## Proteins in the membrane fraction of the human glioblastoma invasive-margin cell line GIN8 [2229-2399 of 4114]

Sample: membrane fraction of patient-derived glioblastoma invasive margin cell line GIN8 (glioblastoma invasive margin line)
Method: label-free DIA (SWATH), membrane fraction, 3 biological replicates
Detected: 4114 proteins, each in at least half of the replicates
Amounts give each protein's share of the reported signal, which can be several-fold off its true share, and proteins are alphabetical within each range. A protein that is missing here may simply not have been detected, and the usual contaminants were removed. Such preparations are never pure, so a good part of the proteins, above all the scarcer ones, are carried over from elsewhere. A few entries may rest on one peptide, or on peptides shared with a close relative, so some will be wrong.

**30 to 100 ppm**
gene name	accession	name	usual location
ABCD4	O14678	Lysosomal cobalamin transporter ABCD4	endoplasmic reticulum and lysosome
ABI1	Q8IZP0	Abl interactor 1	cytoplasm and nucleus
ADK	P55263	Adenosine kinase	nucleus and cytoplasm
AGRN	O00468	Agrin	secreted and extracellular space
ALDH1L2	Q3SY69	Mitochondrial 10-formyltetrahydrofolate dehydrogenase	mitochondrion
ANTXR1	Q9H6X2	Anthrax toxin receptor 1	cell membrane and cell projection
AP3D1	O14617	AP-3 complex subunit delta-1	cytoplasm and Golgi
API5	Q9BZZ5	Apoptosis inhibitor 5	nucleus and cytoplasm
ARL15	Q9NXU5	ADP-ribosylation factor-like protein 15	
ASPSCR1	Q9BZE9	Tether containing UBX domain for GLUT4	endomembrane system and endoplasmic reticulum
ATP11C	Q8NB49	Phospholipid-transporting ATPase IG	cell membrane and endoplasmic reticulum
ATP7A	Q04656	Copper-transporting ATPase 1	Golgi and cell membrane
ATXN2	Q99700	Ataxin-2	cytoplasm
AUH	Q13825	Methylglutaconyl-CoA hydratase, mitochondrial	mitochondrion
AUP1	Q9Y679	Lipid droplet-regulating VLDL assembly factor AUP1	endoplasmic reticulum and lipid droplet
BCKDHA	P12694	2-oxoisovalerate dehydrogenase subunit alpha, mitochondrial	mitochondrion
BST1	Q10588	ADP-ribosyl cyclase/cyclic ADP-ribose hydrolase 2	cell membrane
CCDC51	Q96ER9	Mitochondrial potassium channel	mitochondrion
CD274	Q9NZQ7	Programmed cell death 1 ligand 1	cell membrane and early endosome membrane
CDK2	P24941	Cyclin-dependent kinase 2	cytoplasm and cytoskeleton
CHMP1B	Q7LBR1	Charged multivesicular body protein 1b	cytoplasm and cytosol
CLCC1	Q96S66	Chloride channel CLIC-like protein 1	endoplasmic reticulum
CMTM6	Q9NX76	CKLF-like MARVEL transmembrane domain-containing protein 6	cell membrane and early endosome membrane
CNOT3	O75175	CCR4-NOT transcription complex subunit 3	cytoplasm and nucleus
COA3	Q9Y2R0	Cytochrome c oxidase assembly factor 3 homolog, mitochondrial	mitochondrion
COL8A1	P27658	Collagen alpha-1(VIII) chain	secreted and extracellular space
COPS2	P61201	COP9 signalosome complex subunit 2	cytoplasm and nucleus
COPS3	Q9UNS2	COP9 signalosome complex subunit 3	cytoplasm and nucleus
COPZ1	P61923	Coatomer subunit zeta-1	cytoplasm and Golgi
CORO7	P57737	Coronin-7	Golgi and cytoplasmic vesicle
COX20	Q5RI15	Cytochrome c oxidase assembly protein COX20, mitochondrial	mitochondrion
COX5A	P20674	Cytochrome c oxidase subunit 5A, mitochondrial	mitochondrion
CRK	P46108	Adapter molecule crk	cytoplasm and cell membrane
CROT	Q9UKG9	Peroxisomal carnitine O-octanoyltransferase	peroxisome
CSNK2A1	P68400	Casein kinase II subunit alpha	nucleus
CTSS	P25774	Cathepsin S	lysosome and secreted
CYFIP2	Q96F07	Cytoplasmic FMR1-interacting protein 2	cytoplasm and nucleus
CYP27A1	Q02318	Sterol 26-hydroxylase, mitochondrial	mitochondrion
CZIB	Q9NWV4	CXXC motif containing zinc binding protein	
DAAM2	Q86T65	Disheveled-associated activator of morphogenesis 2	
DBNL	Q9UJU6	Drebrin-like protein	cytoplasm and cytoskeleton
DCTN4	Q9UJW0	Dynactin subunit 4	cytoplasm and cytoskeleton
DDRGK1	Q96HY6	DDRGK domain-containing protein 1	endoplasmic reticulum
DDX20	Q9UHI6	Probable ATP-dependent RNA helicase DDX20	cytoplasm and nucleus
DFFA	O00273	DNA fragmentation factor subunit alpha	cytoplasm
DHRS1	Q96LJ7	Dehydrogenase/reductase SDR family member 1	endoplasmic reticulum
DHX8	Q14562	ATP-dependent RNA helicase DHX8	nucleus
DNAJC11	Q9NVH1	DnaJ homolog subfamily C member 11	mitochondrion
DNAJC2	Q99543	DnaJ homolog subfamily C member 2	nucleus and cytoplasm
DNPEP	Q9ULA0	Aspartyl aminopeptidase	cytoplasm
DOCK10	Q96BY6	Dedicator of cytokinesis protein 10	nucleus and cytoplasm
DPM3	Q9P2X0	Dolichol-phosphate mannosyltransferase subunit 3	endoplasmic reticulum
DRG2	P55039	Developmentally-regulated GTP-binding protein 2	nucleus and cytoplasm
EDC3	Q96F86	Enhancer of mRNA-decapping protein 3	cytoplasm and p-body
EFTUD2	Q15029	116 kDa U5 small nuclear ribonucleoprotein component	nucleus
ELFN2	Q5R3F8	Protein phosphatase 1 regulatory subunit 29	membrane
EMC4	Q5J8M3	ER membrane protein complex subunit 4	endoplasmic reticulum
ETFDH	Q16134	Electron transfer flavoprotein-ubiquinone oxidoreductase, mitochondrial	mitochondrion
FAM234A	Q9H0X4	Protein FAM234A	membrane
FN3KRP	Q9HA64	Ketosamine-3-kinase	
G6PC3	Q9BUM1	Glucose-6-phosphatase 3	endoplasmic reticulum
GFPT1	Q06210	Glutamine--fructose-6-phosphate aminotransferase [isomerizing] 1	
GHITM	Q9H3K2	Growth hormone-inducible transmembrane protein	mitochondrion
GOLGA2	Q08379	Golgin subfamily A member 2	Golgi and endoplasmic reticulum
GOLPH3	Q9H4A6	Golgi phosphoprotein 3	Golgi and mitochondrion
GYG1	P46976	Glycogenin-1	cytoplasm and nucleus
H1-0	P07305	Histone H1.0	nucleus and chromosome
HEG1	Q9ULI3	Protein HEG homolog 1	cell membrane and cell junction
HNRNPH2	P55795	Heterogeneous nuclear ribonucleoprotein H2	nucleus and nucleoplasm
HSDL1	Q3SXM5	Inactive hydroxysteroid dehydrogenase-like protein 1	mitochondrion
HYCC1	Q9BYI3	Hyccin	cytoplasm and cytosol
IGF1R	P08069	Insulin-like growth factor 1 receptor	cell membrane
ISCU	Q9H1K1	Iron-sulfur cluster assembly enzyme ISCU	mitochondrion and cytoplasm
ITM2C	Q9NQX7	Integral membrane protein 2C	lysosome and cell membrane
LAMB2	P55268	Laminin subunit beta-2	secreted and extracellular space
LEMD2	Q8NC56	LEM domain-containing protein 2	nucleus and cytoplasm
LMBRD1	Q9NUN5	Lysosomal cobalamin transport escort protein LMBD1	endoplasmic reticulum and lysosome
LRRC8C	Q8TDW0	Volume-regulated anion channel subunit LRRC8C	cell membrane and endoplasmic reticulum
LUC7L	Q9NQ29	Putative RNA-binding protein Luc7-like 1	
MAT2B	Q9NZL9	Methionine adenosyltransferase 2 subunit beta	
MCCC1	Q96RQ3	Methylcrotonoyl-CoA carboxylase subunit alpha, mitochondrial	mitochondrion
ME1	P48163	NADP-dependent malic enzyme	cytoplasm
MICA	Q29983	MHC class I polypeptide-related sequence A	cell membrane and cytoplasm
MICOS13	Q5XKP0	MICOS complex subunit MIC13	mitochondrion
MLPH	Q9BV36	Melanophilin	cytoplasm
MMGT1	Q8N4V1	ER membrane protein complex subunit 5	endoplasmic reticulum and Golgi
MRPL41	Q8IXM3	Large ribosomal subunit protein mL41	mitochondrion
MRPL47	Q9HD33	Large ribosomal subunit protein uL29m	mitochondrion
MRPS18A	Q9NVS2	Large ribosomal subunit protein mL66	mitochondrion
NAE1	Q13564	NEDD8-activating enzyme E1 regulatory subunit	cell membrane
NAPG	Q99747	Gamma-soluble NSF attachment protein	membrane and Golgi
NDC80	O14777	Kinetochore protein NDC80 homolog	nucleus and chromosome
NDRG1	Q92597	Protein NDRG1	cytoplasm and cytosol
NDUFA5	Q16718	NADH dehydrogenase [ubiquinone] 1 alpha subcomplex subunit 5	mitochondrion
NDUFAF7	Q7L592	Protein arginine methyltransferase NDUFAF7, mitochondrial	mitochondrion
NDUFV3	P56181	NADH dehydrogenase [ubiquinone] flavoprotein 3, mitochondrial	mitochondrion
NHERF1	O14745	Na(+)/H(+) exchange regulatory cofactor NHE-RF1	cytoplasm and apical cell membrane
NIF3L1	Q9GZT8	NIF3-like protein 1	cytoplasm and nucleus
NOP56	O00567	Nucleolar protein 56	nucleus and nucleolus
NT5C3A	Q9H0P0	Cytosolic 5'-nucleotidase 3A	cytoplasm and endoplasmic reticulum
NTMT1	Q9BV86	N-terminal Xaa-Pro-Lys N-methyltransferase 1	nucleus
NUBP2	Q9Y5Y2	Cytosolic Fe-S cluster assembly factor NUBP2	nucleus and cytoplasm
NUP98	P52948	Nuclear pore complex protein Nup98-Nup96	nucleus and nuclear pore complex
OSBP	P22059	Oxysterol-binding protein 1	cytoplasm and cytosol
OTUD6B	Q8N6M0	Deubiquitinase OTUD6B	
OXSR1	O95747	Serine/threonine-protein kinase OSR1	cytoplasm
PC	P11498	Pyruvate carboxylase, mitochondrial	mitochondrion
PEF1	Q9UBV8	Peflin	cytoplasm and endoplasmic reticulum
PGM3	O95394	Phosphoacetylglucosamine mutase	
PIP4P2	Q8N4L2	Type 2 phosphatidylinositol 4,5-bisphosphate 4-phosphatase	late endosome membrane and lysosome
PLXNA2	O75051	Plexin-A2	cell membrane
PLXND1	Q9Y4D7	Plexin-D1	cell membrane and cell projection
POLDIP3	Q9BY77	Polymerase delta-interacting protein 3	nucleus and cytoplasm
PRKAA1	Q13131	5'-AMP-activated protein kinase catalytic subunit alpha-1	cytoplasm and nucleus
PRKAR2A	P13861	cAMP-dependent protein kinase type II-alpha regulatory subunit	cytoplasm and cell membrane
PRKRA	O75569	Interferon-inducible double-stranded RNA-dependent protein kinase activator A	cytoplasm and perinuclear region
PRMT5	O14744	Protein arginine N-methyltransferase 5	cytoplasm and nucleus
PRPS2	P11908	Ribose-phosphate pyrophosphokinase 2	
PRRC1	Q96M27	Protein PRRC1	Golgi and cytoplasm
PSMB9	P28065	Proteasome subunit beta type-9	cytoplasm and nucleus
PTBP2	Q9UKA9	Polypyrimidine tract-binding protein 2	nucleus
PTDSS1	P48651	Phosphatidylserine synthase 1	endoplasmic reticulum
PTPN12	Q05209	Tyrosine-protein phosphatase non-receptor type 12	cytoplasm and cell junction
PTPN23	Q9H3S7	Tyrosine-protein phosphatase non-receptor type 23	nucleus and cytoplasm
PUF60	Q9UHX1	Poly(U)-binding-splicing factor PUF60	nucleus
QKI	Q96PU8	KH domain-containing RNA-binding protein QKI	nucleus and cytoplasm
RAB5IF	Q9BUV8	GEL complex subunit OPTI	endoplasmic reticulum and mitochondrion
RBBP4	Q09028	Histone-binding protein RBBP4	nucleus and chromosome
RBBP9	O75884	Serine hydrolase RBBP9	
RBM4B	Q9BQ04	RNA-binding protein 4B	nucleus and nucleolus
RCN3	Q96D15	Reticulocalbin-3	endoplasmic reticulum
REXO2	Q9Y3B8	Oligoribonuclease, mitochondrial	mitochondrion and cytoplasm
RFC2	P35250	Replication factor C subunit 2	nucleus
RGS19	P49795	Regulator of G-protein signaling 19	membrane
RIDA	P52758	2-iminobutanoate/2-iminopropanoate deaminase	cytoplasm and nucleus
RPA3	P35244	Replication protein A 14 kDa subunit	nucleus
SAMD9	Q5K651	Sterile alpha motif domain-containing protein 9	cytoplasm
SDF4	Q9BRK5	45 kDa calcium-binding protein	Golgi and cytoplasm
SF1	Q15637	Splicing factor 1	nucleus
SGSH	P51688	N-sulphoglucosamine sulphohydrolase	lysosome
SLC19A1	P41440	Reduced folate transporter	cell membrane and apical cell membrane
SLC37A2	Q8TED4	Glucose-6-phosphate exchanger SLC37A2	endoplasmic reticulum
SLC4A2	P04920	Anion exchange protein 2	apical cell membrane and basolateral cell membrane
SNRPB2	P08579	U2 small nuclear ribonucleoprotein B''	nucleus
SNRPGP15/SNRPG	A8MWD9	Putative small nuclear ribonucleoprotein G-like protein 15	nucleus
SNX17	Q15036	Sorting nexin-17	cytoplasm and early endosome
SQLE	Q14534	Squalene monooxygenase	microsome membrane and endoplasmic reticulum
STAT3	P40763	Signal transducer and activator of transcription 3	cytoplasm and nucleus
STK10	O94804	Serine/threonine-protein kinase 10	cell membrane
STUB1	Q9UNE7	E3 ubiquitin-protein ligase CHIP	cytoplasm and nucleus
SUGT1	Q9Y2Z0	Protein SGT1 homolog	cytoplasm and nucleus
TARS2	Q9BW92	Threonine--tRNA ligase, mitochondrial	mitochondrion
TBC1D15	Q8TC07	TBC1 domain family member 15	cytoplasm
TEX264	Q9Y6I9	Testis-expressed protein 264	endoplasmic reticulum and cytoplasmic vesicle
TIMM13	Q9Y5L4	Mitochondrial import inner membrane translocase subunit Tim13	mitochondrion
TMEM263	Q8WUH6	Transmembrane protein 263	membrane
TMEM87A	Q8NBN3	Transmembrane protein 87A	cell membrane and Golgi
TPBG	Q13641	Trophoblast glycoprotein	cell membrane
TRA2B	P62995	Transformer-2 protein homolog beta	nucleus
TRIP13	Q15645	Pachytene checkpoint protein 2 homolog	
TRMT1L	Q7Z2T5	tRNA (guanine(27)-N(2))-dimethyltransferase	nucleus and nucleolus
TTLL12	Q14166	Tubulin--tyrosine ligase-like protein 12	cytoplasm and midbody
TWF1	Q12792	Twinfilin-1	cytoplasm and cytoskeleton
TXNRD2	Q9NNW7	Thioredoxin reductase 2, mitochondrial	mitochondrion
UAP1L1	Q3KQV9	UDP-N-acetylhexosamine pyrophosphorylase-like protein 1	
UBE2D1/UBE2D4	P51668	Ubiquitin-conjugating enzyme E2 D1	cytoplasm
UBE2E3/UBE2E2	Q969T4	Ubiquitin-conjugating enzyme E2 E3	nucleus and cytoplasm
VCAN	P13611	Versican core protein	secreted and extracellular space
VPS4B	O75351	Vacuolar protein sorting-associated protein 4B	late endosome membrane
WLS	Q5T9L3	Protein wntless homolog	Golgi and cytoplasmic vesicle membrane
ZNF207	O43670	BUB3-interacting and GLEBS motif-containing protein ZNF207	nucleus and chromosome